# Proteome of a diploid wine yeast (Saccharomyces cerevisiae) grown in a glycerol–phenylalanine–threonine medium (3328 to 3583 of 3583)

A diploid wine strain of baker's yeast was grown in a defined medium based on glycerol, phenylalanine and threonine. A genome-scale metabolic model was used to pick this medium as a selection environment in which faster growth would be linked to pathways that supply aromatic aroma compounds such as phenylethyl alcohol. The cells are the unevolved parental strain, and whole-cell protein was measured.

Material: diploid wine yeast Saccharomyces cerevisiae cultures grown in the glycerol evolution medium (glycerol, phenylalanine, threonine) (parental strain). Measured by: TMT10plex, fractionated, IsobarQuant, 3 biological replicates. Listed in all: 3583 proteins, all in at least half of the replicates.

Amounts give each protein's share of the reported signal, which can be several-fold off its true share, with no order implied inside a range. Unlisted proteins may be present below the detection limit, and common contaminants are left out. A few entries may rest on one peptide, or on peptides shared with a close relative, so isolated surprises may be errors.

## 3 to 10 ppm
Protein AHC1 (AHC1); Altered inheritance of mitochondria protein 4 (AIM4); Dol-P-Man:Man(5)GlcNAc(2)-PP-Dol alpha-1,3-mannosyltransferase (ALG3); Dolichyl pyrophosphate Glc1Man9GlcNAc2 alpha-1,3-glucosyltransferase (ALG8); Peroxisomal adenine nucleotide transporter 1 (ANT1); Anaphase-promoting complex subunit 5 (APC5); J domain-containing protein APJ1 (APJ1); Adaptin medium chain homolog APM2 (APM2); Activator of stress genes 1 (ASG1); Protein AST1 (AST1); Autophagy-related protein 13 (ATG13); Autophagy-related protein 17 (ATG17); Autophagy-related protein 22 (ATG22); Sterol 3-beta-glucosyltransferase (ATG26); Cysteine protease ATG4 (ATG4); Mitochondrial translation factor ATP22 (ATP22); Target of rapamycin complex 2 subunit AVO1 (AVO1); Vacuolar amino acid transporter 4 (AVT4); Box C/D snoRNA protein 1 (BCD1); Pantothenate kinase CAB1 (CAB1); AP-1-like transcription factor YAP2 (CAD1); CCR4-NOT transcriptional complex subunit CAF120 (CAF120); General negative regulator of transcription subunit 2 (CDC36); CDP-diacylglycerol--serine O-phosphatidyltransferase (CHO1); Chitin synthase 3 (CHS3); Chitin biosynthesis protein CHS6 (CHS6); Conserved oligomeric Golgi complex subunit 1 (COG1); Conserved oligomeric Golgi complex subunit 4 (COG4); Vacuolar zinc transporter COT1 (COT1); Cytochrome c oxidase subunit 3 (COX3).
Exosome complex component CSL4 (CSL4); Secreted protein CSS1 (CSS1); Chromosome transmission fidelity protein 8 (CTF8); Histone deacetylase complex subunit CTI6 (CTI6); Pre-mRNA-splicing factor CWC15 (CWC15); Pre-mRNA-splicing factor CWC21 (CWC21); Cytochrome c mitochondrial import factor CYC2 (CYC2); Cell cycle protein kinase DBF2 (DBF2); Dihydrofolate reductase (DFR1); Probable phospholipid-transporting ATPase DNF3 (DNF3); Kinetochore-associated protein DSN1 (DSN1); Exoribonuclease II, mitochondrial (DSS1); Ethanol acetyltransferase 1 (EAT1); Protein ECM19 (ECM19); Efficient mitochondria targeting-associated protein 19 (EMA19); Enhancer of polycomb-like protein 1 (EPL1); Transcription activator of gluconeogenesis ERT1 (ERT1); Flavin adenine dinucleotide synthase (FAD1); 5-formyltetrahydrofolate cyclo-ligase (FAU1); Flavin carrier protein 2 (FLC2); DNA replication fork-blocking protein FOB1 (FOB1); Peptidyl-prolyl cis-trans isomerase FPR2 (FPR2); GID complex subunit 9 (FYV10); Protein FYV6 (FYV6); Glucose N-acetyltransferase 1 (GNT1); GPI mannosyltransferase 1 (GPI14); Glutamyl-tRNA(Gln) amidotransferase subunit F, mitochondrial (GTF1); GTPase-activating protein GYP6 (GYP6); Histidine permease (HIP1); NAD-dependent protein deacetylase HST1 (HST1).
Protein HYM1 (HYM1); Probable serine/threonine-protein kinase IKS1 (IKS1); Iron-sulfur assembly protein 1 (ISA1); Pre-mRNA-splicing factor ISY1 (ISY1); Kexin (KEX2); Cell wall synthesis protein KRE9 (KRE9); Protein Kish (KSH1); Probable mannosyltransferase KTR4 (KTR4); Probable mannosyltransferase KTR7 (KTR7); Membrane-anchored lipid-binding protein LAM1 (LAM1); Protein LDB19 (LDB19); ELMO family protein LMO1 (LMO1); LSM complex subunit LSM5 (LSM5); Protein LST4 (LST4); E3 ubiquitin-protein ligase MAG2 (MAG2); Minichromosome maintenance protein 10 (MCM10); Mediator of RNA polymerase II transcription subunit 6 (MED6); Mitochondrial intermembrane space cysteine motif-containing protein MIX23 (MIX23); Mitochondrial magnesium exporter 1 (MME1); Maintenance of mitochondrial morphology protein 1 (MMM1); Mitochondrial MYO2 receptor-related protein 1 (MMR1); Putative endoplasmic reticulum mannosidase MNL2 (MNL2); Alpha-1,3-mannosyltransferase MNT3 (MNT3); TATA-binding protein-associated factor MOT1 (MOT1); Spindle pole body assembly component MPS3 (MPS3); Small ribosomal subunit protein mS37 (MRP10); Large ribosomal subunit protein bL32m (MRPL32); Mitochondrial RNA-splicing protein MRS4 (MRS4); Zinc finger protein MSN2 (MSN2); Mitochondrial carrier protein MTM1 (MTM1).
RNA-binding protein NAB6 (NAB6); Probable 26S proteasome regulatory subunit p27 (NAS2); Cytoplasmic tRNA 2-thiolation protein 1 (NCS6); Nitrogen permease regulator 3 (NPR3); Non-structural maintenance of chromosome element 3 (NSE3); Non-structural maintenance of chromosome element 5 (NSE5); Protein NSG1 (NSG1); Stress response protein NST1 (NST1); Pre-mRNA-splicing factor NTR2 (NTR2); Protein NUD1 (NUD1); Nucleoporin NUP49/NSP49 (NUP49); Nucleoporin NUP85 (NUP85); Transcriptional repressor OPI1 (OPI1); OTU domain-containing protein 2 (OTU2); Presequence translocated-associated motor subunit PAM17, mitochondrial (PAM17); ATP-dependent permease PDR15 (PDR15); Vacuolar membrane protein PEP3 (PEP3); Vacuolar segregation protein PEP7 (PEP7); Protein PET122, mitochondrial (PET122); Putative mitochondrial carrier protein PET8 (PET8); Peroxisome assembly protein 22 (PEX22); Peroxisomal ATPase PEX6 (PEX6); Peroxisomal biogenesis factor 8 (PEX8); Polyadenylation factor subunit 2 (PFS2); GPI mannosyltransferase 2 subunit PGA1 (PGA1); CDP-diacylglycerol--glycerol-3-phosphate 3-phosphatidyltransferase (PGS1); Cell wall mannoprotein PIR1 (PIR1); Dolichyl-phosphate-mannose--protein mannosyltransferase 6 (PMT6); DNA polymerase epsilon catalytic subunit A (POL2); DNA polymerase delta small subunit (POL31).
Serine/threonine-protein phosphatase PP2A-2 catalytic subunit (PPH22); Pre-mRNA-splicing factor PRP11 (PRP11); Pre-mRNA-splicing factor ATP-dependent RNA helicase PRP16 (PRP16); U4/U6 small nuclear ribonucleoprotein PRP3 (PRP3); Serine/threonine-protein phosphatase 4 regulatory subunit 3 (PSY2); tRNA pseudouridine synthase 4 (PUS4); 2-hydroxyacyl-CoA lyase (PXP1); Quinidine resistance protein 3 (QDR3); DNA repair protein RAD10 (RAD10); DNA repair protein RAD51 (RAD51); 25S rRNA (cytosine(2278)-C(5))-methyltransferase (RCM1); Recyclin-1 (RCY1); Dehydrodolichyl diphosphate synthase complex subunit RER2 (RER2); RNA exonuclease 4 (REX4); Man(5)GlcNAc(2)-PP-dolichol translocation protein RFT1 (RFT1); pH-response regulator protein palF/RIM8 (RIM8); Reduced meiotic recombination protein 1 (RMR1); Ribonuclease 3 (RNT1); DNA-directed RNA polymerases I, II, and III subunit RPABC1 (RPB5); DNA-directed RNA polymerase III subunit RPC5 (RPC37); Large ribosomal subunit protein eL33B (RPL33B); Ribonuclease P protein component, mitochondrial (RPM2); DNA-directed RNA polymerases I, II, and III subunit RPABC2 (RPO26); Small ribosomal subunit protein uS2B (RPS0B); Small ribosomal subunit protein uS4B (RPS9B); COP9 signalosome complex subunit 10 (RRI2); Diphthine methyltransferase (RRT2); Small ribosomal subunit protein uS10m (RSM10); Cullin-8 (RTT101); SNF1-activating kinase 1 (SAK1).
Ceramide very long chain fatty acid hydroxylase SCS7 (SCS7); Protein SDA1 (SDA1); Eisosome protein SEG2 (SEG2); Protein transport protein SFT1 (SFT1); Inositol diphosphatase SIW14 (SIW14); Structural maintenance of chromosomes protein 5 (SMC5); Nitrosoguanidine resistance protein SNG1 (SNG1); Pre-mRNA-splicing factor SNT309 (SNT309); 56 kDa U1 small nuclear ribonucleoprotein component (SNU56); Kinetochore protein SPC25 (SPC25); Sporulation-specific protein 73 (SPO73); SAGA complex subunit SPT20 (SPT20); Protein SQS1 (SQS1); Protein SRL2 (SRL2); Ribosome-associated molecular chaperone SSB2 (SSB2); Mediator of RNA polymerase II transcription subunit 13 (SSN2); Suppressor protein STP22 of temperature-sensitive alpha-factor receptor and arginine permease (STP22); Protein STU1 (STU1); SWI/SNF chromatin-remodeling complex subunit SWI1 (SWI1); Tyrosyl-DNA phosphodiesterase 1 (TDP1); Ty transcription activator TEC1 (TEC1); 4-amino-5-hydroxymethyl-2-methylpyrimidine phosphate synthase THI12 (THI12); Thiamine pyrophosphokinase (THI80); Serine/threonine-protein kinase TOR2 (TOR2); Homeobox protein TOS8 (TOS8); tRNA wybutosine-synthesizing protein 2 (TRM12); Pre-rRNA-processing protein TSR2 (TSR2); Nutrient and stress factor 1 (USV1); Ribosome biogenesis protein UTP30 (UTP30); Enolase-phosphatase E1 (UTR4).
Vacuolar morphogenesis protein 7 (VAM7); Vacuolar basic amino acid transporter 1 (VBA1); Vitamin H transporter (VHT1); ABC transporter ATP-binding protein/permease VMR1 (VMR1); Vacuolar protein sorting-associated protein 71 (VPS71); RNA-binding protein VTS1 (VTS1); Protein WHI4 (WHI4); UPF0642 protein YBL028C (YBL028C); Condensin complex subunit 3 (YCG1); Lipid-anchored protein YDL012C (YDL012C); Uncharacterized protein YDR132C (YDR132C); Putative lipase YDR444W (YDR444W); Uncharacterized protein YGL041W-A, mitochondrial (YGL041W-A); Uncharacterized membrane protein YGR016W (YGR016W); Uncharacterized protein YGR053C (YGR053C); Zinc finger protein YGR067C (YGR067C); Uncharacterized protein YHR078W (YHR078W); MIP18 family protein YHR122W (YHR122W); Uncharacterized protein YIL161W (YIL161W); Putative nitronate monooxygenase (YJR149W); Uncharacterized protein YKL075C (YKL075C); Putative glutamine amidotransferase YLR126C (YLR126C); Pyridoxamine 5'-phosphate oxidase YLR456W homolog (YLR456W); Uncharacterized protein YML108W (YML108W); Probable ADP-ribose 1''-phosphate phosphatase YML087W (YMR087W); Uncharacterized membrane protein YMR253C (YMR253C); Uncharacterized protein YOR238W (YOR238W); Membrane-anchored lipid-binding protein YSP2 (YSP2); Probable mannosyltransferase YUR1 (YUR1); Tyrosine-protein phosphatase YVH1 (YVH1).

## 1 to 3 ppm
Cx9C motif-containing protein 4, mitochondrial (CMC4); Serine/threonine-protein kinase DBF20 (DBF20); Decapping and exoribonuclease protein 1 (DXO1); Serine/threonine-protein kinase ELM1 (ELM1); Nitrogen regulatory protein GLN3 (GLN3); Inheritance of peroxisomes protein 1 (INP1); Uncharacterized ATP-dependent helicase IRC5 (IRC5); Importin beta-like protein KAP122 (KAP122); Endoplasmic reticulum junction formation protein lunapark (LNP1).
Lysophosphatidic acid:oleoyl-CoA acyltransferase 1 (LOA1); Phosphatidylinositol 4-kinase LSB6 (LSB6); Protein MAK32 (MAK32); Phosphoadenosine phosphosulfate reductase (MET16); Serine/threonine-protein kinase MPS1 (MPS1); DNA mismatch repair protein MSH3 (MSH3); NAP1-binding protein 2 (NBP2); Tyrosine-protein phosphatase-like protein OCA2 (OCA2); Inner kinetochore subunit OKP1 (OKP1).
Protein ORM2 (ORM2); Peroxisomal membrane protein PEX17 (PEX17); Peroxisomal membrane protein PEX27 (PEX27); Peroxisomal targeting signal receptor (PEX5); Pre-mRNA leakage protein 1 (PML1); Small ribosomal subunit protein uS4A (RPS9A); COMPASS component SHG1 (SHG1); CRE-binding bZIP protein SKO1 (SKO1); F-box protein SKP2 (SKP2).
Serine/threonine-protein kinase SKS1 (SKS1); General transcription and DNA repair factor IIH helicase/translocase subunit XPB/SSL2 (SSL2); Helicase SWR1 (SWR1); Pre-mRNA-splicing factor SYF2 (SYF2); Protein TAX4 (TAX4); Ubiquitin-conjugating enzyme E2 13 (UBC13); Ubiquitin-conjugating enzyme E2 6 (UBC6); Ubiquitin carboxyl-terminal hydrolase 16 (UBP16); Biogenesis of lysosome-related organelles complex 1 subunit VAB2 (VAB2).
Casein kinase I homolog 1 (YCK1); Phosphoinositide 3-phosphatase (YMR1); Golgi apyrase (YND1); Uncharacterized protein YPL108W (YPL108W).

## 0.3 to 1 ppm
Transcriptional activator protein DAL81 (DAL81); Glycerol uptake/efflux facilitator protein (FPS1); Mitochondrial RNA-splicing protein MRS3 (MRS3); SNF1 protein kinase subunit beta-1 (SIP1); Trafficking protein particle complex II-specific subunit 120 (TRS120); G1-specific transcriptional repressor WHI5 (WHI5).